## Bacteroides thetaiotaomicron thiL (Thiamine-monophosphate kinase (TMP kinase) (Thiamine-phosphate kinase) (EC 2.7.4.16)) [Q8A6J9]

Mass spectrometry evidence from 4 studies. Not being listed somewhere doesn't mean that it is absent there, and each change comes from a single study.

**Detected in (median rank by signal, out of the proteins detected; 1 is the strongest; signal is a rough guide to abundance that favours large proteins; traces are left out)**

• cultured cells (Bacteroides thetaiotaomicron with Agathobacter rectalis); #730 of 2000 (1 study)
• cultured cells; #880 of 1900 (4 studies, 740 to 1200)

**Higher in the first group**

• whole cells of Bacteroides thetaiotaomicron VPI-5482 | BT1221 (G6PDH) deletion vs wild type | 2.1-fold (n=6)
• whole cells of Bacteroides thetaiotaomicron VPI-5482 | rokA (glucokinase) deletion vs wild type | 1.9-fold (n=5)